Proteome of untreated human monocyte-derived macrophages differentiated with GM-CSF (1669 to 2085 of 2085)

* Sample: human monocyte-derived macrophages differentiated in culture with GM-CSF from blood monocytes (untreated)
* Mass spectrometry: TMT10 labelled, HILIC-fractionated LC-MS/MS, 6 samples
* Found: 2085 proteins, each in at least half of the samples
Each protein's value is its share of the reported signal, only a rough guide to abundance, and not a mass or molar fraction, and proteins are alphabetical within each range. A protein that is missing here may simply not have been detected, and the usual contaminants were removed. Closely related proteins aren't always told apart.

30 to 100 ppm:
* ABCD1, ATP-binding cassette sub-family D member 1 [P33897]
* ACAP2, Arf-GAP with coiled-coil, ANK repeat and PH domain-containing protein 2 [Q15057]
* ADAM10, Disintegrin and metalloproteinase domain-containing protein 10 [O14672]
* ADPRS, ADP-ribosylhydrolase ARH3 [Q9NX46]
* AGK, Acylglycerol kinase, mitochondrial [Q53H12]
* AGT, Angiotensinogen [P01019]
* AK3, GTP:AMP phosphotransferase AK3, mitochondrial [Q9UIJ7]
* AKR1C3/AKR1C1/AKR1C2/…, Aldo-keto reductase family 1 member C3 [P42330]
* ALOX5, Polyunsaturated fatty acid 5-lipoxygenase [P09917]
* ANKRD44, Serine/threonine-protein phosphatase 6 regulatory ankyrin repeat subunit B [Q8N8A2]
* AP1S2, AP-1 complex subunit sigma-2 [P56377]
* APPL1, DCC-interacting protein 13-alpha [Q9UKG1]
* ARFGAP3, ADP-ribosylation factor GTPase-activating protein 3 [Q9NP61]
* ARHGEF6, Rho guanine nucleotide exchange factor 6 [Q15052]
* ATP2B4, Plasma membrane calcium-transporting ATPase 4 [P23634]
* ATP5IF1, ATPase inhibitor, mitochondrial [Q9UII2]
* ATP5MF, ATP synthase F(0) complex subunit f, mitochondrial [P56134]
* AUP1, Lipid droplet-regulating VLDL assembly factor AUP1 [Q9Y679]
* AZGP1, Zinc-alpha-2-glycoprotein [P25311]
* BAX, Apoptosis regulator BAX [Q07812]
* C1QB, Complement C1q subcomponent subunit B [P02746]
* C1QC, Complement C1q subcomponent subunit C [P02747]
* C1S/MASP1, Complement C1s subcomponent [P09871]
* CARD9/CARD11, Caspase recruitment domain-containing protein 9 [Q9H257]
* CASP3, Caspase-3 [P42574]
* CBL, E3 ubiquitin-protein ligase CBL [P22681]
* CCDC93, Coiled-coil domain-containing protein 93 [Q567U6]
* CD276, CD276 antigen [Q5ZPR3]
* CD82, CD82 antigen [P27701]
* CD99, CD99 antigen [P14209]
* CHID1, Chitinase domain-containing protein 1 [Q9BWS9]
* CHMP1A, Charged multivesicular body protein 1a [Q9HD42]
* CHMP4A, Charged multivesicular body protein 4a [Q9BY43]
* CHORDC1, Cysteine and histidine-rich domain-containing protein 1 [Q9UHD1]
* CIAO2B, Cytosolic iron-sulfur assembly component 2B [Q9Y3D0]
* CISD2, CDGSH iron-sulfur domain-containing protein 2 [Q8N5K1]
* CLEC3B, Tetranectin [P05452]
* CLINT1, Clathrin interactor 1 [Q14677]
* CLIP1, CAP-Gly domain-containing linker protein 1 [P30622]
* CLPTM1, Putative lipid scramblase CLPTM1 [O96005]
* CNP, 2',3'-cyclic-nucleotide 3'-phosphodiesterase [P09543]
* COMMD3, COMM domain-containing protein 3 [Q9UBI1]
* COMMD7, COMM domain-containing protein 7 [Q86VX2]
* COMMD9, COMM domain-containing protein 9 [Q9P000]
* COX6A1, Cytochrome c oxidase subunit 6A1, mitochondrial [P12074]
* COX6C, Cytochrome c oxidase subunit 6C [P09669]
* CPOX, Oxygen-dependent coproporphyrinogen-III oxidase, mitochondrial [P36551]
* CPVL, Probable serine carboxypeptidase CPVL [Q9H3G5]
* CRK, Adapter molecule crk [P46108]
* CRKL, Crk-like protein [P46109]
* CRYZ, Quinone oxidoreductase [Q08257]
* CTNNA1, Catenin alpha-1 [P35221]
* CTSL/CTSL3P/CTSK/…, Procathepsin L [P07711]
* CYP51A1, Lanosterol 14-alpha demethylase [Q16850]
* DAD1, Dolichyl-diphosphooligosaccharide--protein glycosyltransferase subunit DAD1 [P61803]
* DCTN3, Dynactin subunit 3 [O75935]
* DCXR, L-xylulose reductase [Q7Z4W1]
* DENR, Density-regulated protein [O43583]
* DHRS4/DHRS4L2, Dehydrogenase/reductase SDR family member 4 [Q9BTZ2]
* DNAJC10, DnaJ homolog subfamily C member 10 [Q8IXB1]
* DOK3, Docking protein 3 [Q7L591]
* DRG1, Developmentally-regulated GTP-binding protein 1 [Q9Y295]
* DTX3L, E3 ubiquitin-protein ligase DTX3L [Q8TDB6]
* DUSP23, Dual specificity protein phosphatase 23 [Q9BVJ7]
* EEF1E1, Eukaryotic translation elongation factor 1 epsilon-1 [O43324]
* EIF2AK2, Interferon-induced, double-stranded RNA-activated protein kinase [P19525]
* EIF4EBP1, Eukaryotic translation initiation factor 4E-binding protein 1 [Q13541]
* ENOSF1, Mitochondrial enolase superfamily member 1 [Q7L5Y1]
* EPS15L1, Epidermal growth factor receptor substrate 15-like 1 [Q9UBC2]
* F8A1, 40-kDa huntingtin-associated protein [P23610]
* FAF2, FAS-associated factor 2 [Q96CS3]
* FAIM, Fas apoptotic inhibitory molecule 1 [Q9NVQ4]
* FCGRT, IgG receptor FcRn large subunit p51 [P55899]
* FCHO2, F-BAR domain only protein 2 [Q0JRZ9]
* FNBP1, Formin-binding protein 1 [Q96RU3]
* FUS, RNA-binding protein FUS [P35637]
* GAS7, Growth arrest-specific protein 7 [O60861]
* GBF1, Golgi-specific brefeldin A-resistance guanine nucleotide exchange factor 1 [Q92538]
* GFM1, Elongation factor G, mitochondrial [Q96RP9]
* GIT2, ARF GTPase-activating protein GIT2 [Q14161]
* GK3/GK, Glycerol kinase 3 [Q14409]
* GNG5, Guanine nucleotide-binding protein G(I)/G(S)/G(O) subunit gamma-5 [P63218]
* GOLGA3, Golgin subfamily A member 3 [Q08378]
* GPCPD1, Glycerophosphocholine phosphodiesterase GPCPD1 [Q9NPB8]
* GPR108, Protein GPR108 [Q9NPR9]
* GPRIN3, G protein-regulated inducer of neurite outgrowth 3 [Q6ZVF9]
* GRSF1, G-rich sequence factor 1 [Q12849]
* HBS1L, HBS1-like protein [Q9Y450]
* HDGFL2, Hepatoma-derived growth factor-related protein 2 [Q7Z4V5]
* HLA-DPA1, HLA class II histocompatibility antigen, DP alpha 1 chain [P20036]
* HNRNPUL1, Heterogeneous nuclear ribonucleoprotein U-like protein 1 [Q9BUJ2]
* HPRT1, Hypoxanthine-guanine phosphoribosyltransferase [P00492]
* HSD11B1, 11-beta-hydroxysteroid dehydrogenase 1 [P28845]
* IDH3G, Isocitrate dehydrogenase [NAD] subunit gamma, mitochondrial [P51553]
* IFI35, Interferon-induced 35 kDa protein [P80217]
* ITPK1, Inositol-tetrakisphosphate 1-kinase [Q13572]
* ITPR1, Inositol 1,4,5-trisphosphate-gated calcium channel ITPR1 [Q14643]
* ITPR2, Inositol 1,4,5-trisphosphate-gated calcium channel ITPR2 [Q14571]
* KPNA2, Importin subunit alpha-1 [P52292]
* LACTB2, Endoribonuclease LACTB2 [Q53H82]
* LAIR1, Leukocyte-associated immunoglobulin-like receptor 1 [Q6GTX8]
* LCP2, Lymphocyte cytosolic protein 2 [Q13094]
* LNPEP, Leucyl-cystinyl aminopeptidase [Q9UIQ6]
* LRRC47, Leucine-rich repeat-containing protein 47 [Q8N1G4]
* LSM2, U6 snRNA-associated Sm-like protein LSm2 [Q9Y333]
* MAGT1, Dolichyl-diphosphooligosaccharide--protein glycosyltransferase subunit MAGT1 [Q9H0U3]
* MAP7D1, MAP7 domain-containing protein 1 [Q3KQU3]
* MAPK13, Mitogen-activated protein kinase 13 [O15264]
* MCM3, DNA replication licensing factor MCM3 [P25205]
* MCM6, DNA replication licensing factor MCM6 [Q14566]
* MCM7, DNA replication licensing factor MCM7 [P33993]
* MEMO1, Protein MEMO1 [Q9Y316]
* METAP1, Methionine aminopeptidase 1 [P53582]
* MMAB, Corrinoid adenosyltransferase MMAB [Q96EY8]
* MPO, Myeloperoxidase [P05164]
* MRI1, Methylthioribose-1-phosphate isomerase [Q9BV20]
* MRTO4, mRNA turnover protein 4 homolog [Q9UKD2]
* MTCH2, Mitochondrial carrier homolog 2 [Q9Y6C9]
* MTHFR, Methylenetetrahydrofolate reductase (NADPH) [P42898]
* MYBBP1A, Myb-binding protein 1A [Q9BQG0]
* MYD88, Myeloid differentiation primary response protein MyD88 [Q99836]
* NASP, Nuclear autoantigenic sperm protein [P49321]
* NAXE, NAD(P)H-hydrate epimerase [Q8NCW5]
* NCK1, SH2/SH3 adapter protein NCK1 [P16333]
* NDUFA13, NADH dehydrogenase [ubiquinone] 1 alpha subcomplex subunit 13 [Q9P0J0]
* NDUFB10, NADH dehydrogenase [ubiquinone] 1 beta subcomplex subunit 10 [O96000]
* NDUFV1, NADH dehydrogenase [ubiquinone] flavoprotein 1, mitochondrial [P49821]
* NECAP1, Adaptin ear-binding coat-associated protein 1 [Q8NC96]
* NECAP2, Adaptin ear-binding coat-associated protein 2 [Q9NVZ3]
* NEK9, Serine/threonine-protein kinase Nek9 [Q8TD19]
* NES, Nestin [P48681]
* NLRC4, NLR family CARD domain-containing protein 4 [Q9NPP4]
* NRAS/KRAS/HRAS, GTPase NRas [P01111]
* NUMA1, Nuclear mitotic apparatus protein 1 [Q14980]
* NUP93, Nuclear pore complex protein Nup93 [Q8N1F7]
* OAS2, 2'-5'-oligoadenylate synthase 2 [P29728]
* OSBPL9, Oxysterol-binding protein-related protein 9 [Q96SU4]
* OXA1L, Mitochondrial inner membrane protein OXA1L [Q15070]
* PDCD6, Programmed cell death protein 6 [O75340]
* PDCL3, Phosducin-like protein 3 [Q9H2J4]
* PFAS, Phosphoribosylformylglycinamidine synthase [O15067]
* PGP, Glycerol-3-phosphate phosphatase [A6NDG6]
* PGRMC1, Membrane-associated progesterone receptor component 1 [O00264]
* PIR, Pirin [O00625]
* PLBD2, Putative phospholipase B-like 2 [Q8NHP8]
* PLXDC2, Plexin domain-containing protein 2 [Q6UX71]
* PMPCA, Mitochondrial-processing peptidase subunit alpha [Q10713]
* PMVK, Phosphomevalonate kinase [Q15126]
* PPBP, Platelet basic protein [P02775]
* PPFIA1/PPFIA2, Liprin-alpha-1 [Q13136]
* PPID, Peptidyl-prolyl cis-trans isomerase D [Q08752]
* PPM1B, Protein phosphatase 1B [O75688]
* PPP1R2/PPP1R2B, Protein phosphatase inhibitor 2 [P41236]
* PRCP, Lysosomal Pro-X carboxypeptidase [P42785]
* PRKCB, Protein kinase C beta type [P05771]
* PRPSAP2, Phosphoribosyl pyrophosphate synthase-associated protein 2 [O60256]
* PSMB8, Proteasome subunit beta type-8 [P28062]
* PTGS1, Prostaglandin G/H synthase 1 [P23219]
* PYM1, Partner of Y14 and mago [Q9BRP8]
* RAB21, Ras-related protein Rab-21 [Q9UL25]
* RAB27A, Ras-related protein Rab-27A [P51159]
* RAB3GAP1, Rab3 GTPase-activating protein catalytic subunit [Q15042]
* RAB5A, Ras-related protein Rab-5A [P20339]
* RALA, Ras-related protein Ral-A [P11233]
* RANGAP1, Ran GTPase-activating protein 1 [P46060]
* RAPGEF1, Rap guanine nucleotide exchange factor 1 [Q13905]
* RBM25, RNA-binding protein 25 [P49756]
* RCN1, Reticulocalbin-1 [Q15293]
* RCSD1, CapZ-interacting protein [Q6JBY9]
* RDH11, Retinol dehydrogenase 11 [Q8TC12]
* REL, Proto-oncogene c-Rel [Q04864]
* RFTN1, Raftlin [Q14699]
* RMDN1, Regulator of microtubule dynamics protein 1 [Q96DB5]
* RPRD1B, Regulation of nuclear pre-mRNA domain-containing protein 1B [Q9NQG5]
* RRAGC, Ras-related GTP-binding protein C [Q9HB90]
* RUVBL2, RuvB-like 2 [Q9Y230]
* S100A6, Protein S100-A6 [P06703]
* SAFB, Scaffold attachment factor B1 [Q15424]
* SCCPDH, Saccharopine dehydrogenase-like oxidoreductase [Q8NBX0]
* SCYL1, N-terminal kinase-like protein [Q96KG9]
* SERF2, Small EDRK-rich factor 2 [P84101]
* SERPINB9, Serpin B9 [P50453]
* SF3A3, Splicing factor 3A subunit 3 [Q12874]
* SGTB, Small glutamine-rich tetratricopeptide repeat-containing protein beta [Q96EQ0]
* SIL1, Nucleotide exchange factor SIL1 [Q9H173]
* SKIC2, Superkiller complex protein 2 [Q15477]
* SLC11A1, Natural resistance-associated macrophage protein 1 [P49279]
* SLC12A4, Solute carrier family 12 member 4 [Q9UP95]
* SLC15A3, Solute carrier family 15 member 3 [Q8IY34]
* SLC25A1, Tricarboxylate transport protein, mitochondrial [P53007]
* SLC31A1, High affinity copper uptake protein 1 [O15431]
* SLC35A4, SLC35A4 upstream open reading frame protein [L0R6Q1]
* SLC8A1, Sodium/calcium exchanger 1 [P32418]
* SMG1, Serine/threonine-protein kinase SMG1 [Q96Q15]
* SMU1, WD40 repeat-containing protein SMU1 [Q2TAY7]
* SNAPC4, snRNA-activating protein complex subunit 4 [Q5SXM2]
* SNCB/SNCA, Beta-synuclein [Q16143]
* SNRPA1, U2 small nuclear ribonucleoprotein A' [P09661]
* SNU13, NHP2-like protein 1 [P55769]
* SPNS1, Protein spinster homolog 1 [Q9H2V7]
* SPTLC1, Serine palmitoyltransferase 1 [O15269]
* SSRP1, FACT complex subunit SSRP1 [Q08945]
* STOML2, Stomatin-like protein 2, mitochondrial [Q9UJZ1]
* STX4, Syntaxin-4 [Q12846]
* SUPT16H, FACT complex subunit SPT16 [Q9Y5B9]
* SYNE1, Nesprin-1 [Q8NF91]
* TAOK3, Serine/threonine-protein kinase TAO3 [Q9H2K8]
* TAP2, Antigen peptide transporter 2 [Q03519]
* TAPBP, Tapasin [O15533]
* TAX1BP3, Tax1-binding protein 3 [O14907]
* TBC1D22A/TBC1D22B, TBC1 domain family member 22A [Q8WUA7]
* TBC1D9B, TBC1 domain family member 9B [Q66K14]
* TBCE, Tubulin-specific chaperone E [Q15813]
* TGOLN2, Trans-Golgi network integral membrane protein 2 [O43493]
* THRAP3, Thyroid hormone receptor-associated protein 3 [Q9Y2W1]
* TIPRL, TIP41-like protein [O75663]
* TMEM165, Putative divalent cation/proton antiporter TMEM165 [Q9HC07]
* TMEM214, Transmembrane protein 214 [Q6NUQ4]
* TNFAIP2, Tumor necrosis factor alpha-induced protein 2 [Q03169]
* TOP2A/TOP2B, DNA topoisomerase 2-alpha [P11388]
* TSG101, Tumor susceptibility gene 101 protein [Q99816]
* UBA3, NEDD8-activating enzyme E1 catalytic subunit [Q8TBC4]
* UBA5, Ubiquitin-like modifier-activating enzyme 5 [Q9GZZ9]
* UBE2J1, Ubiquitin-conjugating enzyme E2 J1 [Q9Y385]
* UBTF, Nucleolar transcription factor 1 [P17480]
* UFSP2, Ufm1-specific protease 2 [Q9NUQ7]
* UNC13D, Protein unc-13 homolog D [Q70J99]
* VBP1, Prefoldin subunit 3 [P61758]
* VPS25, Vacuolar protein-sorting-associated protein 25 [Q9BRG1]
* VPS4A, Vacuolar protein sorting-associated protein 4A [Q9UN37]
* VTA1, Vacuolar protein sorting-associated protein VTA1 homolog [Q9NP79]
* XPO7, Exportin-7 [Q9UIA9]
* YARS2, Tyrosine--tRNA ligase, mitochondrial [Q9Y2Z4]
* ZC3H15, Zinc finger CCCH domain-containing protein 15 [Q8WU90]

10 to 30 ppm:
* ABCF1, ATP-binding cassette sub-family F member 1 [Q8NE71]
* ACSF2, Medium-chain acyl-CoA ligase ACSF2, mitochondrial [Q96CM8]
* ADI1, Acireductone dioxygenase [Q9BV57]
* AFG3L2, Mitochondrial inner membrane m-AAA protease component AFG3L2 [Q9Y4W6]
* AGFG1, Arf-GAP domain and FG repeat-containing protein 1 [P52594]
* ALDH3B1, Aldehyde dehydrogenase family 3 member B1 [P43353]
* ALMS1, Centrosome-associated protein ALMS1 [Q8TCU4]
* AMDHD2, N-acetylglucosamine-6-phosphate deacetylase [Q9Y303]
* ARHGAP10, Rho GTPase-activating protein 10 [A1A4S6]
* ARPC5L, Actin-related protein 2/3 complex subunit 5-like protein [Q9BPX5]
* ATP13A3, Polyamine-transporting ATPase 13A3 [Q9H7F0]
* B4GALT1, Beta-1,4-galactosyltransferase 1 [P15291]
* BAG6, Large proline-rich protein BAG6 [P46379]
* BCAT1, Branched-chain-amino-acid aminotransferase, cytosolic [P54687]
* BCL2L13, Bcl-2-like protein 13 [Q9BXK5]
* BZW2, eIF5-mimic protein 1 [Q9Y6E2]
* C1R, Complement C1r subcomponent [P00736]
* C4A, Complement C4-A [P0C0L4]
* C4BPA, C4b-binding protein alpha chain [P04003]
* CASP4, Caspase-4 [P49662]
* CBX5, Chromobox protein homolog 5 [P45973]
* CD14, Monocyte differentiation antigen CD14 [P08571]
* CD151, CD151 antigen [P48509]
* CD180, CD180 antigen [Q99467]
* CEP290, Centrosomal protein of 290 kDa [O15078]
* CHMP2A, Charged multivesicular body protein 2a [O43633]
* CIAO1, Probable cytosolic iron-sulfur protein assembly protein CIAO1 [O76071]
* CLUH, Clustered mitochondria protein homolog [O75153]
* COG4, Conserved oligomeric Golgi complex subunit 4 [Q9H9E3]
* COQ9, Ubiquinone biosynthesis protein COQ9, mitochondrial [O75208]
* CSGALNACT2, Chondroitin sulfate N-acetylgalactosaminyltransferase 2 [Q8N6G5]
* CSNK2A2, Casein kinase II subunit alpha' [P19784]
* CTTN, Src substrate cortactin [Q14247]
* CYB5A, Cytochrome b5 [P00167]
* CYBC1, Cytochrome b-245 chaperone 1 [Q9BQA9]
* DAP, Death-associated protein 1 [P51397]
* DDX21, Nucleolar RNA helicase 2 [Q9NR30]
* DNAJC5, DnaJ homolog subfamily C member 5 [Q9H3Z4]
* DNMT1, DNA (cytosine-5)-methyltransferase 1 [P26358]
* DNPH1, 5-hydroxymethyl-dUMP N-hydrolase [O43598]
* EMC7, Endoplasmic reticulum membrane protein complex subunit 7 [Q9NPA0]
* ENTPD1, Ectonucleoside triphosphate diphosphohydrolase 1 [P49961]
* EPS15, Epidermal growth factor receptor substrate 15 [P42566]
* EWSR1, RNA-binding protein EWS [Q01844]
* EXOC7, Exocyst complex component 7 [Q9UPT5]
* FAM162A, Protein FAM162A [Q96A26]
* FAM3C, Protein FAM3C [Q92520]
* FEN1, Flap endonuclease 1 [P39748]
* FLOT1, Flotillin-1 [O75955]
* GALNT7, N-acetylgalactosaminyltransferase 7 [Q86SF2]
* GCDH, Glutaryl-CoA dehydrogenase, mitochondrial [Q92947]
* GFUS, GDP-L-fucose synthase [Q13630]
* GIGYF2, GRB10-interacting GYF protein 2 [Q6Y7W6]
* GRIPAP1, GRIP1-associated protein 1 [Q4V328]
* GYS1, Glycogen [starch] synthase, muscle [P13807]
* H1-2, Histone H1.2 [P16403]
* HAT1, Histone acetyltransferase type B catalytic subunit [O14929]
* HOOK3, Protein Hook homolog 3 [Q86VS8]
* HSD3B7, 3 beta-hydroxysteroid dehydrogenase type 7 [Q9H2F3]
* IKBKG, NF-kappa-B essential modulator [Q9Y6K9]
* IMPDH1, Inosine-5'-monophosphate dehydrogenase 1 [P20839]
* JPT1, Jupiter microtubule associated homolog 1 [Q9UK76]
* LILRB3/LILRA6, Leukocyte immunoglobulin-like receptor subfamily B member 3 [O75022]
* LIMK1, LIM domain kinase 1 [P53667]
* LPCAT3, Lysophospholipid acyltransferase 5 [Q6P1A2]
* LRCH1, Leucine-rich repeat and calponin homology domain-containing protein 1 [Q9Y2L9]
* MAGED2/MAGED1, Melanoma-associated antigen D2 [Q9UNF1]
* MAP1S, Microtubule-associated protein 1S [Q66K74]
* MCM4, DNA replication licensing factor MCM4 [P33991]
* MPI, Mannose-6-phosphate isomerase [P34949]
* MRPS25, Small ribosomal subunit protein mS25 [P82663]
* MYO18A, Unconventional myosin-XVIIIa [Q92614]
* NADSYN1, Glutamine-dependent NAD(+) synthetase [Q6IA69]
* NAPRT, Nicotinate phosphoribosyltransferase [Q6XQN6]
* NCAPH, Condensin complex subunit 2 [Q15003]
* NDRG2, Protein NDRG2 [Q9UN36]
* NDUFB4, NADH dehydrogenase [ubiquinone] 1 beta subcomplex subunit 4 [O95168]
* NDUFS6, NADH dehydrogenase [ubiquinone] iron-sulfur protein 6, mitochondrial [O75380]
* NIT1, Deaminated glutathione amidase [Q86X76]
* NUDT16/NUDT16L1, U8 snoRNA-decapping enzyme [Q96DE0]
* NUDT5, ADP-sugar pyrophosphatase [Q9UKK9]
* NUFIP2, FMR1-interacting protein NUFIP2 [Q7Z417]
* NUMB, Protein numb homolog [P49757]
* PCNP, PEST proteolytic signal-containing nuclear protein [Q8WW12]
* PDHX, Pyruvate dehydrogenase protein X component, mitochondrial [O00330]
* PFDN1, Prefoldin subunit 1 [O60925]
* PGAM5, Serine/threonine-protein phosphatase PGAM5, mitochondrial [Q96HS1]
* PIGT, GPI-anchor transamidase component PIGT [Q969N2]
* PIK3R1, Phosphatidylinositol 3-kinase regulatory subunit alpha [P27986]
* PIP4K2C, Phosphatidylinositol 5-phosphate 4-kinase type-2 gamma [Q8TBX8]
* PLIN2, Perilipin-2 [Q99541]
* PLXNB2, Plexin-B2 [O15031]
* POLR2B, DNA-directed RNA polymerase II subunit RPB2 [P30876]
* PPM1A, Protein phosphatase 1A [P35813]
* PPME1, Protein phosphatase methylesterase 1 [Q9Y570]
* PPP6C, Serine/threonine-protein phosphatase 6 catalytic subunit [O00743]
* PREB, Guanine nucleotide-exchange factor SEC12 [Q9HCU5]
* PRMT5, Protein arginine N-methyltransferase 5 [O14744]
* PRPF40A, Pre-mRNA-processing factor 40 homolog A [O75400]
* PSMB2, Proteasome subunit beta type-2 [P49721]
* PSPC1, Paraspeckle component 1 [Q8WXF1]
* PTPMT1, Phosphatidylglycerophosphatase and protein-tyrosine phosphatase 1 [Q8WUK0]
* PURB, Transcriptional regulator protein Pur-beta [Q96QR8]
* RBBP9, Serine hydrolase RBBP9 [O75884]
* RBM39, RNA-binding protein 39 [Q14498]
* RHOC, Rho-related GTP-binding protein RhoC [P08134]
* RPL29, Large ribosomal subunit protein eL29 [P47914]
* RRAGA/RRAGB, Ras-related GTP-binding protein A [Q7L523]
* RSL1D1, Ribosomal L1 domain-containing protein 1 [O76021]
* SARS2, Serine--tRNA ligase, mitochondrial [Q9NP81]
* SCAMP1, Secretory carrier-associated membrane protein 1 [O15126]
* SDF2L1, Stromal cell-derived factor 2-like protein 1 [Q9HCN8]
* SERPINH1, Serpin H1 [P50454]
* SLC29A1, Equilibrative nucleoside transporter 1 [Q99808]
* SLC39A11, Zinc transporter ZIP11 [Q8N1S5]
* SMC2, Structural maintenance of chromosomes protein 2 [O95347]
* SMC3, Structural maintenance of chromosomes protein 3 [Q9UQE7]
* SNRPF, Small nuclear ribonucleoprotein F [P62306]
* SNRPG/SNRPGP15, Small nuclear ribonucleoprotein G [P62308]
* SNX17, Sorting nexin-17 [Q15036]
* SNX18, Sorting nexin-18 [Q96RF0]
* SPP1, Osteopontin [P10451]
* SPPL2A, Signal peptide peptidase-like 2A [Q8TCT8]
* SPTBN1, Spectrin beta chain, non-erythrocytic 1 [Q01082]
* SQSTM1, Sequestosome-1 [Q13501]
* SRM, Spermidine synthase [P19623]
* SRSF10, Serine/arginine-rich splicing factor 10 [O75494]
* SRSF2, Serine/arginine-rich splicing factor 2 [Q01130]
* SRSF4/SRSF6, Serine/arginine-rich splicing factor 4 [Q08170]
* STING1, Stimulator of interferon genes protein [Q86WV6]
* SYNE2, Nesprin-2 [Q8WXH0]
* SYPL1, Synaptophysin-like protein 1 [Q16563]
* TBCD, Tubulin-specific chaperone D [Q9BTW9]
* TBL2, Transducin beta-like protein 2 [Q9Y4P3]
* TIMMDC1, Complex I assembly factor TIMMDC1, mitochondrial [Q9NPL8]
* TMED7, Transmembrane emp24 domain-containing protein 7 [Q9Y3B3]
* TNFAIP8L2, Tumor necrosis factor alpha-induced protein 8-like protein 2 [Q6P589]
* TNKS1BP1, 182 kDa tankyrase-1-binding protein [Q9C0C2]
* TOR1AIP2, Torsin-1A-interacting protein 2 [Q8NFQ8]
* TRIR, Telomerase RNA component interacting RNase [Q9BQ61]
* UBR2, E3 ubiquitin-protein ligase UBR2 [Q8IWV8]
* USP8, Ubiquitin carboxyl-terminal hydrolase 8 [P40818]
* VAPB, Vesicle-associated membrane protein-associated protein B/C [O95292]
* VMP1, Vacuole membrane protein 1 [Q96GC9]
* VPS35L, VPS35 endosomal protein-sorting factor-like [Q7Z3J2]
* VPS36, Vacuolar protein-sorting-associated protein 36 [Q86VN1]
* VWA8, von Willebrand factor A domain-containing protein 8 [A3KMH1]
* WASH3P/WASH2P/WASH6P/…, Putative WAS protein family homolog 3 [C4AMC7]
* WDR5, WD repeat-containing protein 5 [P61964]
* WDR82, WD repeat-containing protein 82 [Q6UXN9]
* WFS1, Wolframin [O76024]
* ZC3HAV1, Zinc finger CCCH-type antiviral protein 1 [Q7Z2W4]
* ZFPL1, Zinc finger protein-like 1 [O95159]
* ZFR, Zinc finger RNA-binding protein [Q96KR1]

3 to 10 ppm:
* ACSS2, Acetyl-coenzyme A synthetase, cytoplasmic [Q9NR19]
* ACTR1B, Beta-centractin [P42025]
* APIP, Methylthioribulose-1-phosphate dehydratase [Q96GX9]
* BLMH, Bleomycin hydrolase [Q13867]
* BRCC3, Lys-63-specific deubiquitinase BRCC36 [P46736]
* CAMSAP1, Calmodulin-regulated spectrin-associated protein 1 [Q5T5Y3]
* CD101, Immunoglobulin superfamily member 2 [Q93033]
* CTNND1, Catenin delta-1 [O60716]
* CWC15, Spliceosome-associated protein CWC15 homolog [Q9P013]
* DCTN4, Dynactin subunit 4 [Q9UJW0]
* EDC4, Enhancer of mRNA-decapping protein 4 [Q6P2E9]
* FAM98A/FAM98B, Protein FAM98A [Q8NCA5]
* FN1, Fibronectin [P02751]
* HDAC2, Histone deacetylase 2 [Q92769]
* LILRA2, Leukocyte immunoglobulin-like receptor subfamily A member 2 [Q8N149]
* MMP14, Matrix metalloproteinase-14 [P50281]
* NDUFB8, NADH dehydrogenase [ubiquinone] 1 beta subcomplex subunit 8, mitochondrial [O95169]
* NEDD9/BCAR1, Enhancer of filamentation 1 [Q14511]
* PPP5C, Serine/threonine-protein phosphatase 5 [P53041]
* PSTPIP1, Proline-serine-threonine phosphatase-interacting protein 1 [O43586]
* SEC24A, Protein transport protein Sec24A [O95486]
* STUB1, E3 ubiquitin-protein ligase CHIP [Q9UNE7]
* TIAL1, Nucleolysin TIAR [Q01085]
* TUBA1C, Tubulin alpha-1C chain [Q9BQE3]
* YIF1B, Protein YIF1B [Q5BJH7]

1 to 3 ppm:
* ORM1/ORM2, Alpha-1-acid glycoprotein 1 [P02763]
* PLEKHF2, Pleckstrin homology domain-containing family F member 2 [Q9H8W4]
* PSEN1, Presenilin-1 [P49768]
* SEH1L, Nucleoporin SEH1 [Q96EE3]